**Tc00.1047053510315.10 – Inosine-adenosine-guanosine-nucleoside hydrolase, putative, Trypanosoma cruzi**

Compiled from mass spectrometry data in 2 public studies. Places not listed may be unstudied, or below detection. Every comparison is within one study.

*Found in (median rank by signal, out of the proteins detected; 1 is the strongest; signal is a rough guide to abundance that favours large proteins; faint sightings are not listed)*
- cultured cells: #760 of 1900 (1 study)
- amastigotes: #1600 of 4700 (1 study)
- epimastigotes: #2200 of 7500 (1 study)